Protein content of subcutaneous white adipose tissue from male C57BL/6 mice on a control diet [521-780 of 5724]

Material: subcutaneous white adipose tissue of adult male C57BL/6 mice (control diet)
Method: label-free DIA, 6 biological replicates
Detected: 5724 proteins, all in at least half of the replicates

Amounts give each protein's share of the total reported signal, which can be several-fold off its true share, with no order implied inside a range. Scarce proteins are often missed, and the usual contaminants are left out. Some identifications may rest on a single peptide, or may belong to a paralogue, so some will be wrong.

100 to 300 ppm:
Acetyl-CoA acetyltransferase, cytosolic (Acat2) [Q8CAY6]
Peroxisomal acyl-coenzyme A oxidase 1 (Acox1) [Q9R0H0]
Low molecular weight phosphotyrosine protein phosphatase (Acp1) [Q9D358]
Actin, gamma-enteric smooth muscle (Actg2) [P63268]
Alpha-actinin-4 (Actn4) [P57780]
Adenosine kinase (Adk) [P55264]
Delta-aminolevulinic acid dehydratase (Alad) [P10518]
Aldehyde dehydrogenase 1A1 (Aldh1a1) [P24549]
Aldehyde dehydrogenase family 3 member B1 (Aldh3b1) [Q80VQ0]
Aldehyde dehydrogenase family 3 member B2 (Aldh3b2) [E9Q3E1]
4-trimethylaminobutyraldehyde dehydrogenase (Aldh9a1) [Q9JLJ2]
Polyunsaturated fatty acid lipoxygenase ALOX12 (Alox12) [P39655]
Protein AMBP (Ambp) [Q07456]
Acidic leucine-rich nuclear phosphoprotein 32 family member A (Anp32a) [O35381]
Acidic leucine-rich nuclear phosphoprotein 32 family member B (Anp32b) [Q9EST5]
Annexin A11 (Anxa11) [P97384]
AP-1 complex subunit beta-1 (Ap1b1) [O35643]
AP-2 complex subunit alpha-2 (Ap2a2) [P17427]
AP-2 complex subunit mu (Ap2m1) [P84091]
Aquaporin-1 (Aqp1) [Q02013]
Rho GTPase-activating protein 1 (Arhgap1) [Q5FWK3]
Actin-related protein 2/3 complex subunit 1B (Arpc1b) [Q9WV32]
Aspartyl/asparaginyl beta-hydroxylase (Asph) [Q8BSY0]
Copper transport protein ATOX1 (Atox1) [O08997]
Sarcoplasmic/endoplasmic reticulum calcium ATPase 2 (Atp2a2) [O55143]
ATP synthase F(0) complex subunit e, mitochondrial (Atp5me) [Q06185]
ATP synthase F(0) complex subunit g, mitochondrial (Atp5mg) [Q9CPQ8]
V-type proton ATPase catalytic subunit A (Atp6v1a) [P50516]
Methylglutaconyl-CoA hydratase, mitochondrial (Auh) [Q9JLZ3]
Bleomycin hydrolase (Blmh) [Q8R016]
Biliverdin reductase A (Blvra) [Q9CY64]
Carbonic anhydrase 1 (Ca1) [P13634]
Carbonic anhydrase 5B, mitochondrial (Ca5b) [Q9QZA0]
Adenylyl cyclase-associated protein 1 (Cap1) [P40124]
Carbonyl reductase [NADPH] 3 (Cbr3) [Q8K354]
T-complex protein 1 subunit delta (Cct4) [P80315]
T-complex protein 1 subunit epsilon (Cct5) [P80316]
SLAM family member 5 (Cd84) [Q18PI6]
Carboxylesterase 1F (Ces1f) [Q91WU0]
Complement factor B (Cfb) [P04186]
Complement factor D (Cfd) [P03953]
Complement factor I (Cfi) [Q61129]
Cholinephosphotransferase 1 (Chpt1) [Q8C025]
Creatine kinase B-type (Ckb) [Q04447]
C-type lectin domain family 10 member A (Clec10a) [P49300]
Protein CLEC16A (Clec16a) [Q80U30]
Chloride intracellular channel protein 4 (Clic4) [Q9QYB1]
Chymase (Cma1) [P21844]
Bifunctional coenzyme A synthase (Coasy) [Q9DBL7]
Collagen alpha-1(XIV) chain (Col14a1) [Q80X19]
Collagen alpha-1(II) chain (Col2a1) [P28481]
Collagen alpha-2(VI) chain (Col6a2) [Q02788]
Coatomer subunit alpha (Copa) [Q8CIE6]
Coronin-1B (Coro1b) [Q9WUM3]
Carboxypeptidase D (Cpd) [O89001]
Cystatin-B (Cstb) [Q62426]
Cathepsin B (Ctsb) [P10605]
Dipeptidyl peptidase 1 (Ctsc) [P97821]
Protein CutA (Cuta) [Q9CQ89]
Death-associated protein kinase 1 (Dapk1) [Q80YE7]
Aspartate--tRNA ligase, cytoplasmic (Dars1) [Q922B2]
Dynactin subunit 2 (Dctn2) [Q99KJ8]
Putative hydrolase DDAH2 (Ddah2) [Q99LD8]
Spliceosome RNA helicase Ddx39b (Ddx39b) [Q9Z1N5]
ATP-dependent RNA helicase DDX3X (Ddx3x) [Q62167]
Probable ATP-dependent RNA helicase DDX5 (Ddx5) [Q61656]
Dehydrogenase/reductase SDR family member 1 (Dhrs1) [Q99L04]
Dynamin-2 (Dnm2) [P39054]
Dihydropyrimidinase-related protein 3 (Dpysl3) [Q62188]
Cytoplasmic dynein 1 heavy chain 1 (Dync1h1) [Q9JHU4]
Delta(3,5)-Delta(2,4)-dienoyl-CoA isomerase, mitochondrial (Ech1) [O35459]
Extracellular matrix protein 1 (Ecm1) [Q61508]
Elongation factor 1-beta (Eef1b) [O70251]
Peroxisomal bifunctional enzyme (Ehhadh) [Q9DBM2]
Elongin-B (Elob) [P62869]
Band 4.1-like protein 2 (Epb41l2) [O70318]
Endoplasmic reticulum resident protein 44 (Erp44) [Q9D1Q6]
Extended synaptotagmin-2 (Esyt2) [Q3TZZ7]
Electron transfer flavoprotein-ubiquinone oxidoreductase, mitochondrial (Etfdh) [Q921G7]
Four and a half LIM domains protein 1 (Fhl1) [P97447]
Flavin-containing monooxygenase 1 (Fmo1) [P50285]
Protein furry homolog (Fry) [E9Q8I9]
Neutral alpha-glucosidase AB (Ganab) [Q8BHN3]
Glycine--tRNA ligase (Gars1) [Q9CZD3]
Glutamine amidotransferase-like class 1 domain-containing protein 3, mitochondrial (Gatd3) [Q9D172]
1,4-alpha-glucan-branching enzyme (Gbe1) [Q9D6Y9]
ATPase GET3 (Get3) [O54984]
Guanine nucleotide-binding protein G(i) subunit alpha-2 (Gnai2) [P08752]
Guanine nucleotide-binding protein G(I)/G(S)/G(T) subunit beta-2 (Gnb2) [P62880]
Glycerol-3-phosphate dehydrogenase, mitochondrial (Gpd2) [Q64521]
Alanine aminotransferase 2 (Gpt2) [Q8BGT5]
Glyoxylate reductase/hydroxypyruvate reductase (Grhpr) [Q91Z53]
Glutathione S-transferase theta-1 (Gstt1) [Q64471]
Histone H1.3 (H1-3) [P43277]
Histone H1.5 (H1-5) [P43276]
H-2 class I histocompatibility antigen, D-B alpha chain (H2-D1) [P01899]
Vigilin (Hdlbp) [Q8VDJ3]
Adenosine 5'-monophosphoramidase HINT2 (Hint2) [Q9D0S9]
High mobility group protein B1 (Hmgb1) [P63158]
Heterogeneous nuclear ribonucleoprotein A/B (Hnrnpab) [Q99020]
Heterogeneous nuclear ribonucleoprotein U (Hnrnpu) [Q8VEK3]
Very-long-chain 3-oxoacyl-CoA reductase (Hsd17b12) [O70503]
Basement membrane-specific heparan sulfate proteoglycan core protein (Hspg2) [Q05793]
Hypoxia up-regulated protein 1 (Hyou1) [Q9JKR6]
Isocitrate dehydrogenase [NAD] subunit gamma 1, mitochondrial (Idh3g) [P70404]
Interferon-induced transmembrane protein 3 (Ifitm3) [Q9CQW9]
MICOS complex subunit Mic60 (Immt) [Q8CAQ8]
Isochorismatase domain-containing protein 1 (Isoc1) [Q91V64]
Integrin alpha-7 (Itga7) [Q61738]
Inter alpha-trypsin inhibitor, heavy chain 4 (Itih4) [A6X935]
Inosine triphosphate pyrophosphatase (Itpa) [Q9D892]
Inositol-tetrakisphosphate 1-kinase (Itpk1) [Q8BYN3]
Katanin p60 ATPase-containing subunit A1 (Katna1) [Q9WV86]
BTB/POZ domain-containing protein KCTD12 (Kctd12) [Q6WVG3]
Laminin subunit gamma-1 (Lamc1) [P02468]
Galectin-3 (Lgals3) [P16110]
Galectin-3-binding protein (Lgals3bp) [Q07797]
Legumain (Lgmn) [O89017]
Vesicular integral-membrane protein VIP36 (Lman2) [Q9DBH5]
Prelamin-A/C (Lmna) [P48678]
Leukotriene A-4 hydrolase (Lta4h) [P24527]
Cation-dependent mannose-6-phosphate receptor (M6pr) [P24668]
Mitogen-activated protein kinase kinase kinase 19 (Map3k19) [E9Q3S4]
Microtubule-associated protein 4 (Map4) [P27546]
Mitogen-activated protein kinase 1 (Mapk1) [P63085]
Myristoylated alanine-rich C-kinase substrate (Marcks) [P26645]
S-adenosylmethionine synthase isoform type-2 (Mat2a) [Q3THS6]
Methylcrotonoyl-CoA carboxylase beta chain, mitochondrial (Mccc2) [Q3ULD5]
Glutathione S-transferase 3, mitochondrial (Mgst3) [Q9CPU4]
Methylmalonyl-CoA mutase, mitochondrial (Mmut) [P16332]
Adenylyltransferase and sulfurtransferase MOCS3 (Mocs3) [A2BDX3]
Mitochondrial carrier homolog 2 (Mtch2) [Q791V5]
C-1-tetrahydrofolate synthase, cytoplasmic (Mthfd1) [Q922D8]
Major vault protein (Mvp) [Q9EQK5]
Myosin-11 (Myh11) [O08638]
Nascent polypeptide-associated complex subunit alpha, muscle-specific form (Naca) [P70670]
Nicotinamide phosphoribosyltransferase (Nampt) [Q99KQ4]
Asparaginyl-tRNA synthetase (Nars2) [Q8BGV0]
NAD(P)H-hydrate epimerase (Naxe) [Q8K4Z3]
NADH dehydrogenase [ubiquinone] 1 alpha subcomplex subunit 13 (Ndufa13) [Q9ERS2]
NADH dehydrogenase [ubiquinone] 1 alpha subcomplex subunit 2 (Ndufa2) [Q9CQ75]
NADH dehydrogenase [ubiquinone] 1 subunit C2 (Ndufc2) [Q9CQ54]
NADH dehydrogenase [ubiquinone] iron-sulfur protein 2, mitochondrial (Ndufs2) [Q91WD5]
NADH dehydrogenase [ubiquinone] flavoprotein 2, mitochondrial (Ndufv2) [Q9D6J6]
E3 ubiquitin-protein ligase NEDD4 (Nedd4) [P46935]
Nidogen-2 (Nid2) [O88322]
Nucleoside diphosphate kinase A (Nme1) [P15532]
Nicotinamide N-methyltransferase (Nnmt) [O55239]
Nocturnin (Noct) [O35710]
Vesicle-fusing ATPase (Nsf) [P46460]
NSFL1 cofactor p47 (Nsfl1c) [Q9CZ44]
Ornithine aminotransferase, mitochondrial (Oat) [P29758]
Obg-like ATPase 1 (Ola1) [Q9CZ30]
Ig gamma-2A chain C region secreted form (P01864)
Platelet-derived growth factor receptor beta (Pdgfrb) [P05622]
Protein disulfide-isomerase A4 (Pdia4) [P08003]
ATP-dependent 6-phosphofructokinase, liver type (Pfkl) [P12382]
6-phosphogluconolactonase (Pgls) [Q9CQ60]
Membrane-associated progesterone receptor component 1 (Pgrmc1) [O55022]
Placenta-specific gene 8 protein (Plac8) [Q9JI48]
Pleckstrin homology domain-containing family J member 1 (Plekhj1) [Q9D240]
Plexin-A4 (Plxna4) [Q80UG2]
Serum paraoxonase/arylesterase 1 (Pon1) [P52430]
Bone marrow proteoglycan (Prg2) [Q61878]
cAMP-dependent protein kinase catalytic subunit beta (Prkacb) [P68181]
Proteasome subunit alpha type-1 (Psma1) [Q9R1P4]
Proteasome subunit alpha type-5 (Psma5) [Q9Z2U1]
Proteasome subunit alpha type-7 (Psma7) [Q9Z2U0]
Proteasome subunit beta type-1 (Psmb1) [O09061]
Proteasome subunit beta type-2 (Psmb2) [Q9R1P3]
Proteasome subunit beta type-6 (Psmb6) [Q60692]
Ester hydrolase C11orf54 homolog (Q91V76)
Dihydropteridine reductase (Qdpr) [Q8BVI4]
Sulfhydryl oxidase 1 (Qsox1) [Q8BND5]
Ras-related protein Rab-18 (Rab18) [P35293]
Ras-related protein Rab-1B (Rab1b) [Q9D1G1]
Ras-related protein Rab-2A (Rab2a) [P53994]
Ras-related protein Rab-5B (Rab5b) [P61021]
Ras-related protein Rab-5C (Rab5c) [P35278]
Ras-related protein Rab-7a (Rab7a) [P51150]
Rab-like protein 3 (Rabl3) [Q9D4V7]
Ras-related C3 botulinum toxin substrate 2 (Rac2) [Q05144]
Retinoblastoma-binding protein 5 (Rbbp5) [Q8BX09]
Transforming protein RhoA (Rhoa) [Q9QUI0]
2-iminobutanoate/2-iminopropanoate deaminase (Rida) [P52760]
Aminopeptidase B (Rnpep) [Q8VCT3]
Large ribosomal subunit protein uL5 (Rpl11) [Q9CXW4]
Large ribosomal subunit protein eL13 (Rpl13) [P47963]
Large ribosomal subunit protein uL13 (Rpl13a) [P19253]
Large ribosomal subunit protein eL15 (Rpl15) [Q9CZM2]
Large ribosomal subunit protein eL20 (Rpl18a) [P62717]
Large ribosomal subunit protein eL19 (Rpl19) [P84099]
Large ribosomal subunit protein eL22 (Rpl22) [P67984]
Large ribosomal subunit protein uL14 (Rpl23) [P62830]
Large ribosomal subunit protein uL24 (Rpl26) [P61255]
Large ribosomal subunit protein uL4 (Rpl4) [Q9D8E6]
Large ribosomal subunit protein uL30 (Rpl7) [P14148]
Large ribosomal subunit protein uL2 (Rpl8) [P62918]
Large ribosomal subunit protein uL10 (Rplp0) [P14869]
Dolichyl-diphosphooligosaccharide--protein glycosyltransferase subunit 2 (Rpn2) [Q9DBG6]
Small ribosomal subunit protein uS17 (Rps11) [P62281]
Small ribosomal subunit protein eS12 (Rps12) [P63323]
Small ribosomal subunit protein uS11 (Rps14) [P62264]
Small ribosomal subunit protein uS9 (Rps16) [P14131]
Small ribosomal subunit protein eS19 (Rps19) [Q9CZX8]
Small ribosomal subunit protein eS26 (Rps26) [P62855]
Ribosome-binding protein 1 (Rrbp1) [Q99PL5]
Ras suppressor protein 1 (Rsu1) [Q01730]
Reticulon-3 (Rtn3) [Q9ES97]
Protein S100-A4 (S100a4) [P07091]
Phosphatidylinositol-3-phosphatase SAC1 (Sacm1l) [Q9EP69]
Serine--tRNA ligase, cytoplasmic (Sars1) [P26638]
Succinate dehydrogenase [ubiquinone] flavoprotein subunit, mitochondrial (Sdha) [Q8K2B3]
Protein transport protein Sec16A (Sec16a) [E9QAT4]
Protein transport protein Sec31A (Sec31a) [Q3UPL0]
Protein transport protein Sec61 subunit beta (Sec61b) [Q9CQS8]
Septin-2 (Septin2) [P42208]
Heparin cofactor 2 (Serpind1) [P49182]
Pigment epithelium-derived factor (Serpinf1) [P97298]
Sideroflexin-1 (Sfxn1) [Q99JR1]
Sideroflexin-3 (Sfxn3) [Q91V61]
Delta-sarcoglycan (Sgcd) [P82347]
Mitochondrial 2-oxoglutarate/malate carrier protein (Slc25a11) [Q9CR62]
Band 3 anion transport protein (Slc4a1) [P04919]
Small nuclear ribonucleoprotein Sm D3 (Snrpd3) [P62320]
Beta-1-syntrophin (Sntb1) [Q99L88]
Sorting nexin-1 (Snx1) [Q9WV80]
Sorbin and SH3 domain-containing protein 1 (Sorbs1) [Q62417]
Sorbitol dehydrogenase (Sord) [Q64442]
Serine protease inhibitor Kazal-type 1 (Spink1) [P09036]
Sepiapterin reductase (Spr) [Q64105]
Sorcin (Sri) [Q6P069]
Spermidine synthase (Srm) [Q64674]
Serine/arginine-rich splicing factor 2 (Srsf2) [Q62093]
Succinate--CoA ligase [ADP/GDP-forming] subunit alpha, mitochondrial (Suclg1) [Q9WUM5]
Sulfotransferase 1A1 (Sult1a1) [P52840]
Heterogeneous nuclear ribonucleoprotein Q (Syncrip) [Q7TMK9]
Tapasin (Tapbp) [Q9R233]
Protein-glutamine gamma-glutamyltransferase 2 (Tgm2) [P21981]
Thy-1 membrane glycoprotein (Thy1) [P01831]
Transmembrane emp24 domain-containing protein 10 (Tmed10) [Q9D1D4]
Transmembrane emp24 domain-containing protein 9 (Tmed9) [Q99KF1]
Transmembrane protein 43 (Tmem43) [Q9DBS1]
Tropomyosin alpha-4 chain (Tpm4) [Q6IRU2]
Thiosulfate sulfurtransferase (Tst) [P52196]
Tubulin beta-6 chain (Tubb6) [Q922F4]
Twinfilin-1 (Twf1) [Q91YR1]
Thioredoxin reductase 1, cytoplasmic (Txnrd1) [Q9JMH6]
Ubiquitin-conjugating enzyme E2 D3 (Ube2d3) [P61079]
Ubiquitin carboxyl-terminal hydrolase isozyme L1 (Uchl1) [Q9R0P9]
UDP-glucose 6-dehydrogenase (Ugdh) [O70475]
UTP--glucose-1-phosphate uridylyltransferase (Ugp2) [Q91ZJ5]
UDP-glucuronosyltransferase 1A6 (Ugt1a6) [Q64435]
General vesicular transport factor p115 (Uso1) [Q9Z1Z0]
Spermatogenesis-defective protein 39 homolog (Vipas39) [Q8BGQ1]
Vacuolar protein sorting-associated protein 16 homolog (Vps16) [Q920Q4]
Vacuolar protein sorting-associated protein 26A (Vps26a) [P40336]
Vacuolar protein sorting-associated protein 33A (Vps33a) [Q9D2N9]
Tryptophan--tRNA ligase, cytoplasmic (Wars1) [P32921]
14-3-3 protein eta (Ywhah) [P68510]